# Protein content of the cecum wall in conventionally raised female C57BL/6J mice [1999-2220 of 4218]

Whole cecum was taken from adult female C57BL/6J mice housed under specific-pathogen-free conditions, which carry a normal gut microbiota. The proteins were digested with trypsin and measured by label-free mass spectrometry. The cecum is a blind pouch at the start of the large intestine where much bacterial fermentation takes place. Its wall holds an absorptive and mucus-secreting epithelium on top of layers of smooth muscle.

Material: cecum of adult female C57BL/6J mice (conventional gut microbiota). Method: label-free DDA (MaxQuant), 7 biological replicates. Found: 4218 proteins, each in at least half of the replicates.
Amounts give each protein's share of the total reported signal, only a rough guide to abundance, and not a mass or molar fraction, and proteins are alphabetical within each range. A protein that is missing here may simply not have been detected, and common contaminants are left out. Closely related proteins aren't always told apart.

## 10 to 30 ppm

| gene name | description |
| --- | --- |
| Aak1 | AP2-associated protein kinase 1 |
| Abhd11 | sn-1-specific diacylglycerol lipase ABHD11 |
| Acot8 | Acyl-coenzyme A thioesterase 8 |
| Actr10 | Actin-related protein 10 |
| Acyp1 | Acylphosphatase-1 |
| Ada | Adenosine deaminase |
| Adam10 | Disintegrin and metalloproteinase domain-containing protein 10 |
| Adprh | ADP-ribosylhydrolase ARH1 |
| Agfg1 | Arf-GAP domain and FG repeat-containing protein 1 |
| Alcam | CD166 antigen |
| Ap1s1 | AP-1 complex subunit sigma-1A |
| Apoe | Apolipoprotein E |
| Arg2 | Arginase-2, mitochondrial |
| Arglu1 | Arginine and glutamate-rich protein 1 |
| Arhgap17 | Rho GTPase-activating protein 17 |
| Arhgef1 | Rho guanine nucleotide exchange factor 1 |
| Arpc1a | Actin-related protein 2/3 complex subunit 1A |
| Arpc5l | Actin-related protein 2/3 complex subunit 5-like protein |
| Ate1 | Arginyl-tRNA--protein transferase 1 |
| Atl2 | Atlastin-2 |
| Atp1b3 | Sodium/potassium-transporting ATPase subunit beta-3 |
| Atp5mc1/Atp5mc3/Atp5mc2 | ATP synthase F(0) complex subunit C1, mitochondrial |
| B3galt5 | Beta-1,3-galactosyltransferase 5 |
| B4galnt1 | Beta-1,4 N-acetylgalactosaminyltransferase 1 |
| Bak1 | Bcl-2 homologous antagonist/killer |
| Bcam | Basal cell adhesion molecule |
| Bola1 | BolA-like protein 1 |
| Bola2 | BolA-like protein 2 |
| Btf3l4 | Transcription factor BTF3 homolog 4 |
| Cacna2d1 | Voltage-dependent calcium channel subunit alpha-2/delta-1 |
| Cad | Multifunctional protein CAD |
| Calml4 | Calmodulin-like protein 4 |
| Cars1 | Cysteine--tRNA ligase, cytoplasmic |
| Casp6 | Caspase-6 |
| Cdh13 | Cadherin-13 |
| Cdx2 | Homeobox protein CDX-2 |
| Cela1 | Chymotrypsin-like elastase family member 1 |
| Cept1 | Choline/ethanolaminephosphotransferase 1 |
| Chmp1b1/Chmp1b2 | Charged multivesicular body protein 1B1 |
| Cisd2 | CDGSH iron-sulfur domain-containing protein 2 |
| Ckap5 | Cytoskeleton-associated protein 5 |
| Clip2 | CAP-Gly domain-containing linker protein 2 |
| Clmn | Calmin |
| Clpp | ATP-dependent Clp protease proteolytic subunit, mitochondrial |
| Coasy | Bifunctional coenzyme A synthase |
| Cobll1 | Cordon-bleu protein-like 1 |
| Col5a2 | Collagen alpha-2(V) chain |
| Cops6 | COP9 signalosome complex subunit 6 |
| Cops7a | COP9 signalosome complex subunit 7a |
| Cox7a1 | Cytochrome c oxidase subunit 7A1, mitochondrial |
| Cpq | Carboxypeptidase Q |
| Crat | Carnitine O-acetyltransferase |
| Creld2 | Protein disulfide isomerase Creld2 |
| Csnk2b | Casein kinase II subunit beta |
| Cuzd1 | CUB and zona pellucida-like domain-containing protein 1 |
| Cyp4b1 | Cytochrome P450 4B1 |
| Cyp51a1 | Lanosterol 14-alpha demethylase |
| Cyrib | CYFIP-related Rac1 interactor B |
| Dctn3 | Dynactin subunit 3 |
| Ddx39a | ATP-dependent RNA helicase DDX39A |
| Dhcr7 | 7-dehydrocholesterol reductase |
| Dnajb1 | DnaJ homolog subfamily B member 1 |
| Dpep1 | Dipeptidase 1 |
| Dtna | Dystrobrevin alpha |
| Ear1 | Eosinophil cationic protein 1 |
| Eci2 | Enoyl-CoA delta isomerase 2 |
| Efl1 | Elongation factor-like GTPase 1 |
| Emc1 | ER membrane protein complex subunit 1 |
| Ergic1 | Endoplasmic reticulum-Golgi intermediate compartment protein 1 |
| Ermp1 | Endoplasmic reticulum metallopeptidase 1 |
| Fcgrt | IgG receptor FcRn large subunit p51 |
| Fcsk | L-fucose kinase |
| Fdxr | NADPH:adrenodoxin oxidoreductase, mitochondrial |
| Fmo2 | Dimethylaniline monooxygenase [N-oxide-forming] 2 |
| Fscn1 | Fascin |
| Gak | Cyclin-G-associated kinase |
| Galnt12 | Polypeptide N-acetylgalactosaminyltransferase 12 |
| Gfer | FAD-linked sulfhydryl oxidase ALR |
| Git1 | ARF GTPase-activating protein GIT1 |
| Gmpr | GMP reductase 1 |
| Golga2 | Golgin subfamily A member 2 |
| Gsdmd | Gasdermin-D |
| Gtf2i | General transcription factor II-I |
| Gusb | Beta-glucuronidase |
| Hcls1 | Hematopoietic lineage cell-specific protein |
| Hdgfl3 | Hepatoma-derived growth factor-related protein 3 |
| Hexim1 | Protein HEXIM1 |
| Hmgb3 | High mobility group protein B3 |
| Hmox2 | Heme oxygenase 2 |
| Htra2 | Serine protease HTRA2, mitochondrial |
| Ifi30 | Gamma-interferon-inducible lysosomal thiol reductase |
| Ifih1 | Interferon-induced helicase C domain-containing protein 1 |
| Igbp1 | Immunoglobulin-binding protein 1 |
| Ighg1 | Ig gamma-1 chain C region secreted form |
| Itpr3 | Inositol 1,4,5-trisphosphate-gated calcium channel ITPR3 |
| Jpt2 | Jupiter microtubule associated homolog 2 |
| Lactb2 | Endoribonuclease LACTB2 |
| Lamp2 | Lysosome-associated membrane glycoprotein 2 |
| Lamtor1 | Ragulator complex protein LAMTOR1 |
| Lrrc40 | Leucine-rich repeat-containing protein 40 |
| Luzp1 | Leucine zipper protein 1 |
| Lxn | Latexin |
| Lzic | Protein LZIC |
| Magt1 | Dolichyl-diphosphooligosaccharide--protein glycosyltransferase subunit MAGT1 |
| Map2k4 | Dual specificity mitogen-activated protein kinase kinase 4 |
| Mapk14 | Mitogen-activated protein kinase 14 |
| Mcm6 | DNA replication licensing factor MCM6 |
| Mcts1 | Malignant T-cell-amplified sequence 1 |
| Mep1b | Meprin A subunit beta |
| Mgat4c | Alpha-1,3-mannosyl-glycoprotein 4-beta-N-acetylglucosaminyltransferase C |
| Mia3 | Transport and Golgi organization protein 1 homolog |
| Micos10 | MICOS complex subunit Mic10 |
| Micu2 | Calcium uptake protein 2, mitochondrial |
| Mpeg1 | Macrophage-expressed gene 1 protein |
| Mrc1 | Macrophage mannose receptor 1 |
| Mrpl10 | Large ribosomal subunit protein uL10m |
| Mrpl13 | Large ribosomal subunit protein uL13m |
| Mrpl3 | Large ribosomal subunit protein uL3m |
| Mrpl37 | Large ribosomal subunit protein mL37 |
| Mrpl46 | Large ribosomal subunit protein mL46 |
| Mrps26 | Small ribosomal subunit protein mS26 |
| Mrps31 | Small ribosomal subunit protein mS31 |
| Mrps35 | Small ribosomal subunit protein mS35 |
| Mtch1 | Mitochondrial carrier homolog 1 |
| Mtrex | Exosome RNA helicase MTR4 |
| Mttp | Microsomal triglyceride transfer protein large subunit |
| Myo1b | Unconventional myosin-Ib |
| Myo1e | Unconventional myosin-Ie |
| Nckap1 | Nck-associated protein 1 |
| Nedd4l | E3 ubiquitin-protein ligase NEDD4-like |
| Nfkb1 | Nuclear factor NF-kappa-B p105 subunit |
| Nhsl3 | NHS-like protein 3 |
| Nlrp6 | NACHT, LRR and PYD domains-containing protein 6 |
| Nrdc | Nardilysin |
| Nt5c2 | Cytosolic purine 5'-nucleotidase |
| Nt5c3a | Cytosolic 5'-nucleotidase 3A |
| Nt5e | 5'-nucleotidase |
| Nudcd2 | NudC domain-containing protein 2 |
| Nudt19 | Acyl-coenzyme A diphosphatase NUDT19 |
| Nudt2 | Bis(5'-nucleosyl)-tetraphosphatase [asymmetrical] |
| Nup98 | Nuclear pore complex protein Nup98-Nup96 |
| Oplah | 5-oxoprolinase |
| Pck1 | Phosphoenolpyruvate carboxykinase, cytosolic [GTP] |
| Pcm1 | Pericentriolar material 1 protein |
| Pdap1 | 28 kDa heat- and acid-stable phosphoprotein |
| Pfdn2 | Prefoldin subunit 2 |
| Pgrmc2 | Membrane-associated progesterone receptor component 2 |
| Pkp3 | Plakophilin-3 |
| Plbd1 | Phospholipase B-like 1 |
| Plpbp | Pyridoxal phosphate homeostasis protein |
| Plrg1 | Pleiotropic regulator 1 |
| Pmpcb | Mitochondrial-processing peptidase subunit beta |
| Ppp2r5c | Serine/threonine-protein phosphatase 2A 56 kDa regulatory subunit gamma isoform |
| Prcp | Lysosomal Pro-X carboxypeptidase |
| Preb | Guanine nucleotide-exchange factor SEC12 |
| Prkdc | DNA-dependent protein kinase catalytic subunit |
| Prr15l | Proline-rich protein 15-like protein |
| Prrc2a | Protein PRRC2A |
| Psmb8 | Proteasome subunit beta type-8 |
| Psmb9 | Proteasome subunit beta type-9 |
| Psme3 | Proteasome activator complex subunit 3 |
| Pspc1 | Paraspeckle component 1 |
| Ptgis | Prostacyclin synthase |
| Pygl | Glycogen phosphorylase, liver form |
| Pym1 | Partner of Y14 and mago |
| Rab21 | Ras-related protein Rab-21 |
| Ralb | Ras-related protein Ral-B |
| Rap1a | Ras-related protein Rap-1A |
| Rbpms | RNA-binding protein with multiple splicing |
| Rcn2 | Reticulocalbin-2 |
| Rcn3 | Reticulocalbin-3 |
| Reep5 | Receptor expression-enhancing protein 5 |
| Rexo2 | Oligoribonuclease, mitochondrial |
| Rida | 2-iminobutanoate/2-iminopropanoate deaminase |
| Rigi | Antiviral innate immune response receptor RIG-I |
| Rnasel | 2-5A-dependent ribonuclease |
| Rpe | Ribulose-phosphate 3-epimerase |
| Scamp1 | Secretory carrier-associated membrane protein 1 |
| Scpep1 | Retinoid-inducible serine carboxypeptidase |
| Sec23ip | SEC23-interacting protein |
| Selenom | Selenoprotein M |
| Sgcd | Delta-sarcoglycan |
| Sh3glb2 | Endophilin-B2 |
| Slc4a4 | Electrogenic sodium bicarbonate cotransporter 1 |
| Smarca4 | SWI/SNF-related matrix-associated actin-dependent regulator of chromatin subfamily A member 4 |
| Snw1 | SNW domain-containing protein 1 |
| Spcs3 | Signal peptidase complex subunit 3 |
| Spint1 | Kunitz-type protease inhibitor 1 |
| Sptlc2 | Serine palmitoyltransferase 2 |
| Srp14 | Signal recognition particle 14 kDa protein |
| Srrm2 | Serine/arginine repetitive matrix protein 2 |
| Stom | Stomatin |
| Strn | Striatin |
| Stx7 | Syntaxin-7 |
| Stxbp2 | Syntaxin-binding protein 2 |
| Syk | Tyrosine-protein kinase SYK |
| Syne2 | Nesprin-2 |
| Tbc1d15 | TBC1 domain family member 15 |
| Tbrg4 | FAST kinase domain-containing protein 4 |
| Tcerg1 | Transcription elongation regulator 1 |
| Tcof1 | Treacle protein |
| Tomm34 | Mitochondrial import receptor subunit TOM34 |
| Trim2 | Tripartite motif-containing protein 2 |
| Trim31 | E3 ubiquitin-protein ligase TRIM31 |
| Trmt112 | Multifunctional methyltransferase subunit TRM112-like protein |
| Twf2 | Twinfilin-2 |
| Ube2k | Ubiquitin-conjugating enzyme E2 K |
| Ube2v2 | Ubiquitin-conjugating enzyme E2 variant 2 |
| Ubxn4 | UBX domain-containing protein 4 |
| Umps | Uridine 5'-monophosphate synthase |
| Unc45a | Protein unc-45 homolog A |
| Urod | Uroporphyrinogen decarboxylase |
| Usp15 | Ubiquitin carboxyl-terminal hydrolase 15 |
| Vps26b | Vacuolar protein sorting-associated protein 26B |
| Vps28 | Vacuolar protein sorting-associated protein 28 homolog |
| Vrk1 | Serine/threonine-protein kinase VRK1 |
| Vta1 | Vacuolar protein sorting-associated protein VTA1 homolog |
| Wasf2 | Actin-binding protein WASF2 |
| Wasl | Actin nucleation-promoting factor WASL |
| Xrn2 | 5'-3' exoribonuclease 2 |
| Ykt6 | Synaptobrevin homolog YKT6 |
| Zzef1 | Zinc finger ZZ-type and EF-hand domain-containing protein 1 |